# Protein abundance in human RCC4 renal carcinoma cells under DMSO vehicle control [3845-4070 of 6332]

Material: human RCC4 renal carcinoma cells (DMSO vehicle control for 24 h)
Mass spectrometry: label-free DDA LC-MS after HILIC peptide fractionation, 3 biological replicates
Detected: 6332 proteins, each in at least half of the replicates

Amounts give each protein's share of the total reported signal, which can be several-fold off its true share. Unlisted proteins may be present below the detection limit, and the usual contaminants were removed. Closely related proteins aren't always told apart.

SELENOO, Protein adenylyltransferase SelO, mitochondrial: 22 ppm, detected in 2 of 3
KIF20A, Kinesin-like protein KIF20A: 22 ppm
PAXX, Protein PAXX: 22 ppm
CDC123, Translation initiation factor eIF2 assembly protein: 22 ppm, detected in 2 of 3
RTF2, Replication termination factor 2: 22 ppm, detected in 2 of 3
DMAC1, Distal membrane-arm assembly complex protein 1: 22 ppm, detected in 2 of 3
TCEAL3/TCEAL5, Transcription elongation factor A protein-like 3: 22 ppm, detected in 2 of 3
TARS3, Threonine--tRNA ligase 2, cytoplasmic: 22 ppm, detected in 2 of 3
USP3, Ubiquitin carboxyl-terminal hydrolase 3: 22 ppm
TOP3B, DNA topoisomerase 3-beta-1: 22 ppm, detected in 2 of 3
MRPL16, Large ribosomal subunit protein uL16m: 22 ppm
MRPL54, Large ribosomal subunit protein mL54: 22 ppm, detected in 2 of 3
USP22, Ubiquitin carboxyl-terminal hydrolase 22: 22 ppm, detected in 2 of 3
PRR11, Proline-rich protein 11: 22 ppm
NOL8, Nucleolar protein 8: 22 ppm
DNAJC21, DnaJ homolog subfamily C member 21: 22 ppm
GSKIP, GSK3B-interacting protein: 22 ppm, detected in 2 of 3
USP48, Ubiquitin carboxyl-terminal hydrolase 48: 22 ppm
EARS2, Nondiscriminating glutamyl-tRNA synthetase EARS2, mitochondrial: 22 ppm
SYNGR2, Synaptogyrin-2: 22 ppm, detected in 2 of 3
ALG1, Chitobiosyldiphosphodolichol beta-mannosyltransferase: 22 ppm
STING1, Stimulator of interferon genes protein: 22 ppm
ATP6V1D, V-type proton ATPase subunit D: 22 ppm
KLHL26, Kelch-like protein 26: 22 ppm, detected in 2 of 3
BIRC6, Dual E2 ubiquitin-conjugating enzyme/E3 ubiquitin-protein ligase BIRC6: 22 ppm
HS2ST1, Heparan sulfate 2-O-sulfotransferase 1: 22 ppm
RING1, E3 ubiquitin-protein ligase RING1: 22 ppm
RAB23, Ras-related protein Rab-23: 22 ppm, detected in 2 of 3
SLC4A4, Electrogenic sodium bicarbonate cotransporter 1: 22 ppm, detected in 2 of 3
BCL9L, B-cell CLL/lymphoma 9-like protein: 22 ppm, detected in 2 of 3
KIF20B, Kinesin-like protein KIF20B: 22 ppm, detected in 2 of 3
TNFAIP8, Tumor necrosis factor alpha-induced protein 8: 22 ppm, detected in 2 of 3
PNKP, Bifunctional polynucleotide phosphatase/kinase: 22 ppm
RBFOX2/RBFOX1, RNA binding protein fox-1 homolog 2: 22 ppm
KDELR1, ER lumen protein-retaining receptor 1: 22 ppm
MFSD10, Major facilitator superfamily domain-containing protein 10: 22 ppm, detected in 2 of 3
LARP7, La-related protein 7: 22 ppm
PISD, Phosphatidylserine decarboxylase proenzyme, mitochondrial: 22 ppm
APPL2, DCC-interacting protein 13-beta: 22 ppm
MORF4L2, Mortality factor 4-like protein 2: 22 ppm, detected in 2 of 3
ATP6V1F, V-type proton ATPase subunit F: 22 ppm
VPS52, Vacuolar protein sorting-associated protein 52 homolog: 22 ppm
DHODH, Dihydroorotate dehydrogenase (quinone), mitochondrial: 22 ppm
IFT80, Intraflagellar transport protein 80 homolog: 21 ppm, detected in 2 of 3
MSI2, RNA-binding protein Musashi homolog 2: 21 ppm
POLE3, DNA polymerase epsilon subunit 3: 21 ppm, detected in 2 of 3
ALG13, UDP-N-acetylglucosamine transferase subunit ALG13: 21 ppm, detected in 2 of 3
NELFE, Negative elongation factor E: 21 ppm
PTGR2, Prostaglandin reductase 2: 21 ppm
WDHD1, WD repeat and HMG-box DNA-binding protein 1: 21 ppm
PRKCD, Protein kinase C delta type: 21 ppm
VAMP5, Vesicle-associated membrane protein 5: 21 ppm, detected in 2 of 3
GOLGA4, Golgin subfamily A member 4: 21 ppm
DBT, Lipoamide acyltransferase component of branched-chain alpha-keto acid dehydrogenase complex, mitochondrial: 21 ppm, detected in 2 of 3
MRPL46, Large ribosomal subunit protein mL46: 21 ppm
PPP1R3E, Protein phosphatase 1 regulatory subunit 3E: 21 ppm, detected in 2 of 3
OXSM, 3-oxoacyl-[acyl-carrier-protein] synthase, mitochondrial: 21 ppm
NAA25, N-alpha-acetyltransferase 25, NatB auxiliary subunit: 21 ppm
LARP1B, La-related protein 1B: 21 ppm, detected in 2 of 3
DNAJC5, DnaJ homolog subfamily C member 5: 21 ppm
AGTPBP1, Cytosolic carboxypeptidase 1: 21 ppm
FLNC, Filamin-C: 21 ppm, detected in 2 of 3
ATP2B1, Plasma membrane calcium-transporting ATPase 1: 21 ppm
SCARB1, Scavenger receptor class B member 1: 21 ppm, detected in 2 of 3
HMGCS1, Hydroxymethylglutaryl-CoA synthase, cytoplasmic: 21 ppm
TRIM47, E3 ubiquitin-protein ligase TRIM47: 21 ppm
UBL4A, Ubiquitin-like protein 4A: 21 ppm
PRICKLE2, Prickle-like protein 2: 21 ppm, detected in 2 of 3
ZNF281, Zinc finger protein 281: 21 ppm
TOR4A, Torsin-4A: 21 ppm
GPX7, Glutathione peroxidase 7: 21 ppm, detected in 2 of 3
HSPB2, Heat shock protein beta-2: 21 ppm, detected in 2 of 3
IK, Protein Red: 21 ppm
IPMK, Inositol polyphosphate multikinase: 21 ppm, detected in 2 of 3
HEATR6, HEAT repeat-containing protein 6: 21 ppm
FAM193A, Protein FAM193A: 21 ppm, detected in 2 of 3
GMDS, GDP-mannose 4,6 dehydratase: 21 ppm, detected in 2 of 3
RABL3, Rab-like protein 3: 21 ppm
UBE2G1, Ubiquitin-conjugating enzyme E2 G1: 21 ppm, detected in 2 of 3
SIPA1L3, Signal-induced proliferation-associated 1-like protein 3: 21 ppm
SSH1, Protein phosphatase Slingshot homolog 1: 21 ppm, detected in 2 of 3
CIC, Protein capicua homolog: 21 ppm, detected in 2 of 3
MLX, Max-like protein X: 21 ppm, detected in 2 of 3
NAV2, Neuron navigator 2: 21 ppm, detected in 2 of 3
TRAM2, Translocating chain-associated membrane protein 2: 21 ppm
FAIM, Fas apoptotic inhibitory molecule 1: 21 ppm, detected in 2 of 3
SLC39A10, Zinc transporter ZIP10: 21 ppm, detected in 2 of 3
PTPN18, Tyrosine-protein phosphatase non-receptor type 18: 21 ppm, detected in 2 of 3
MPC2, Mitochondrial pyruvate carrier 2: 21 ppm, detected in 2 of 3
RXRA, Retinoic acid receptor RXR-alpha: 21 ppm, detected in 2 of 3
NT5DC2, 5'-nucleotidase domain-containing protein 2: 21 ppm, detected in 2 of 3
POP1, Ribonucleases P/MRP protein subunit POP1: 21 ppm
GTF2H1, General transcription factor IIH subunit 1: 21 ppm, detected in 2 of 3
LANCL2, LanC-like protein 2: 21 ppm
GUK1, Guanylate kinase: 21 ppm
MORC2, ATPase MORC2: 21 ppm
GLE1, mRNA export factor GLE1: 21 ppm, detected in 2 of 3
BAD, Bcl2-associated agonist of cell death: 21 ppm, detected in 2 of 3
FHOD1, FH1/FH2 domain-containing protein 1: 21 ppm
NDC1, Nucleoporin NDC1: 21 ppm
HEATR3, HEAT repeat-containing protein 3: 21 ppm
NUDT16, U8 snoRNA-decapping enzyme: 21 ppm
NFKBIE, NF-kappa-B inhibitor epsilon: 21 ppm, detected in 2 of 3
SEMA6A, Semaphorin-6A: 21 ppm
RARS2, Probable arginine--tRNA ligase, mitochondrial: 21 ppm
COL7A1, Collagen alpha-1(VII) chain: 21 ppm
RNF7, RING-box protein 2: 21 ppm, detected in 2 of 3
DHX8, ATP-dependent RNA helicase DHX8: 21 ppm
PSMG4, Proteasome assembly chaperone 4: 21 ppm
SNX4, Sorting nexin-4: 21 ppm
TMEM106B, Transmembrane protein 106B: 21 ppm
EPS8, Epidermal growth factor receptor kinase substrate 8: 21 ppm
INTS6, Integrator complex subunit 6: 21 ppm, detected in 2 of 3
AAMP, Angio-associated migratory cell protein: 21 ppm
NUDT2, Bis(5'-nucleosyl)-tetraphosphatase [asymmetrical]: 21 ppm, detected in 2 of 3
BCKDHB, 2-oxoisovalerate dehydrogenase subunit beta, mitochondrial: 21 ppm, detected in 2 of 3
AFG1L, AFG1-like ATPase: 21 ppm, detected in 2 of 3
CDK9, Cyclin-dependent kinase 9: 21 ppm, detected in 2 of 3
MFN1, Mitofusin-1: 21 ppm, detected in 2 of 3
FNBP4, Formin-binding protein 4: 21 ppm, detected in 2 of 3
AGO1, Protein argonaute-1: 21 ppm
ARAP1, Arf-GAP with Rho-GAP domain, ANK repeat and PH domain-containing protein 1: 21 ppm
TTI2, TELO2-interacting protein 2: 21 ppm, detected in 2 of 3
STXBP4, Syntaxin-binding protein 4: 20 ppm
ZFP91, E3 ubiquitin-protein ligase ZFP91: 20 ppm, detected in 2 of 3
ADAM17, Disintegrin and metalloproteinase domain-containing protein 17: 20 ppm
RBM7, RNA-binding protein 7: 20 ppm, detected in 2 of 3
NIT1, Deaminated glutathione amidase: 20 ppm
COQ9, Ubiquinone biosynthesis protein COQ9, mitochondrial: 20 ppm, detected in 2 of 3
AKT1S1, Proline-rich AKT1 substrate 1: 20 ppm
ARHGEF10, Rho guanine nucleotide exchange factor 10: 20 ppm
PCCA, Propionyl-CoA carboxylase alpha chain, mitochondrial: 20 ppm
INTS10, Integrator complex subunit 10: 20 ppm, detected in 2 of 3
YIPF2, Protein YIPF2: 20 ppm, detected in 2 of 3
RNF13, E3 ubiquitin-protein ligase RNF13: 20 ppm, detected in 2 of 3
HGH1, Protein HGH1 homolog: 20 ppm, detected in 2 of 3
ELP2, Elongator complex protein 2: 20 ppm
SLC25A22, Mitochondrial glutamate carrier 1: 20 ppm
MICU1, Calcium uptake protein 1, mitochondrial: 20 ppm
ETHE1, Persulfide dioxygenase ETHE1, mitochondrial: 20 ppm, detected in 2 of 3
TREX1, Three-prime repair exonuclease 1: 20 ppm
MGAT2, Alpha-1,6-mannosyl-glycoprotein 2-beta-N-acetylglucosaminyltransferase: 20 ppm
WDR83, WD repeat domain-containing protein 83: 20 ppm
PSMB9, Proteasome subunit beta type-9: 20 ppm, detected in 2 of 3
AGPAT1, 1-acyl-sn-glycerol-3-phosphate acyltransferase alpha: 20 ppm, detected in 2 of 3
MPP1, 55 kDa erythrocyte membrane protein: 20 ppm
SMN1, Survival motor neuron protein: 20 ppm, detected in 2 of 3
MRPL2, Large ribosomal subunit protein uL2m: 20 ppm, detected in 2 of 3
ZC2HC1A, Zinc finger C2HC domain-containing protein 1A: 20 ppm
SUMF1, Formylglycine-generating enzyme: 20 ppm, detected in 2 of 3
MOCS3, Adenylyltransferase and sulfurtransferase MOCS3: 20 ppm, detected in 2 of 3
ATP6V0D2, V-type proton ATPase subunit d 2: 20 ppm, detected in 2 of 3
LSM1, U6 snRNA-associated Sm-like protein LSm1: 20 ppm
ACSL1, Long-chain-fatty-acid--CoA ligase 1: 20 ppm
EHMT1, Histone-lysine N-methyltransferase EHMT1: 20 ppm
STARD13, StAR-related lipid transfer protein 13: 20 ppm
INPP5K, Inositol polyphosphate 5-phosphatase K: 20 ppm
WASHC3, WASH complex subunit 3: 20 ppm, detected in 2 of 3
ASH2L, Set1/Ash2 histone methyltransferase complex subunit ASH2: 20 ppm, detected in 2 of 3
WDR13, WD repeat-containing protein 13: 20 ppm, detected in 2 of 3
DIS3L2, DIS3-like exonuclease 2: 20 ppm
PTDSS2, Phosphatidylserine synthase 2: 20 ppm, detected in 2 of 3
FRMD8, FERM domain-containing protein 8: 20 ppm
DDX52, Probable ATP-dependent RNA helicase DDX52: 20 ppm
KDM1A, Lysine-specific histone demethylase 1A: 20 ppm
SMARCAL1, SWI/SNF-related matrix-associated actin-dependent regulator of chromatin subfamily A-like protein 1: 20 ppm
VIRMA, Protein virilizer homolog: 20 ppm
CCNT1, Cyclin-T1: 20 ppm, detected in 2 of 3
GTPBP10, GTP-binding protein 10: 20 ppm
USP39, Ubiquitin carboxyl-terminal hydrolase 39: 20 ppm
KLHL36, Kelch-like protein 36: 20 ppm
USP31, Ubiquitin carboxyl-terminal hydrolase 31: 20 ppm
XRCC4, DNA repair protein XRCC4: 20 ppm
DNAJC19, Mitochondrial import inner membrane translocase subunit TIM14: 20 ppm, detected in 2 of 3
LZIC, Protein LZIC: 20 ppm
EMC3, ER membrane protein complex subunit 3: 20 ppm
NEK6, Serine/threonine-protein kinase Nek6: 20 ppm
MRPL38, Large ribosomal subunit protein mL38: 20 ppm
COG7, Conserved oligomeric Golgi complex subunit 7: 20 ppm
KCMF1, E3 ubiquitin-protein ligase KCMF1: 20 ppm
CDCA8, Borealin: 20 ppm, detected in 2 of 3
STX10, Syntaxin-10: 20 ppm
MED12, Mediator of RNA polymerase II transcription subunit 12: 20 ppm
AURKA, Aurora kinase A: 20 ppm, detected in 2 of 3
YY1, Transcriptional repressor protein YY1: 20 ppm, detected in 2 of 3
SNTB1, Beta-1-syntrophin: 20 ppm, detected in 2 of 3
PRIM2, DNA primase large subunit: 20 ppm
GIT2, ARF GTPase-activating protein GIT2: 20 ppm
HMBS, Porphobilinogen deaminase: 20 ppm
MTRES1, Mitochondrial transcription rescue factor 1: 20 ppm, detected in 2 of 3
RPS6KA4, Ribosomal protein S6 kinase alpha-4: 20 ppm, detected in 2 of 3
NCDN, Neurochondrin: 20 ppm
TRMT61A, tRNA (adenine(58)-N(1))-methyltransferase catalytic subunit TRMT61A: 20 ppm
TMEM59, Transmembrane protein 59: 20 ppm
OAS3, 2'-5'-oligoadenylate synthase 3: 20 ppm
C1orf122, Uncharacterized protein C1orf122: 20 ppm, detected in 2 of 3
METTL3, N(6)-adenosine-methyltransferase catalytic subunit METTL3: 20 ppm
TATDN3, Deoxyribonuclease TATDN3: 19 ppm, detected in 2 of 3
KIF2C, Kinesin-like protein KIF2C: 19 ppm
MAD1L1, Mitotic spindle assembly checkpoint protein MAD1: 19 ppm
XPNPEP3, Xaa-Pro aminopeptidase 3: 19 ppm
CHMP7, Charged multivesicular body protein 7: 19 ppm
GDF15, Growth/differentiation factor 15: 19 ppm, detected in 2 of 3
KIFAP3, Kinesin-associated protein 3: 19 ppm, detected in 2 of 3
JUND, Transcription factor JunD: 19 ppm, detected in 2 of 3
VPS50, Syndetin: 19 ppm
UPF3B, Regulator of nonsense transcripts 3B: 19 ppm
TBC1D13, TBC1 domain family member 13: 19 ppm
NVL, Nuclear valosin-containing protein-like: 19 ppm
CCDC137, Coiled-coil domain-containing protein 137: 19 ppm
ZFP36L1, mRNA decay activator protein ZFP36L1: 19 ppm
CLPB, Mitochondrial disaggregase: 19 ppm
FBXL2, F-box/LRR-repeat protein 2: 19 ppm, detected in 2 of 3
ZCCHC3, Zinc finger CCHC domain-containing protein 3: 19 ppm
TYMS, Thymidylate synthase: 19 ppm, detected in 2 of 3
SERINC1, Serine incorporator 1: 19 ppm, detected in 2 of 3
TBC1D10A, TBC1 domain family member 10A: 19 ppm
AFF2, AF4/FMR2 family member 2: 19 ppm, detected in 2 of 3
TTI1, TELO2-interacting protein 1 homolog: 19 ppm
RBCK1, RanBP-type and C3HC4-type zinc finger-containing protein 1: 19 ppm
FAM210A, Protein FAM210A: 19 ppm
BAG4, BAG family molecular chaperone regulator 4: 19 ppm, detected in 2 of 3
RASAL2, Ras GTPase-activating protein nGAP: 19 ppm
EVI5L, EVI5-like protein: 19 ppm
PPIP5K2, Inositol hexakisphosphate and diphosphoinositol-pentakisphosphate kinase 2: 19 ppm
NIBAN1, Protein Niban 1: 19 ppm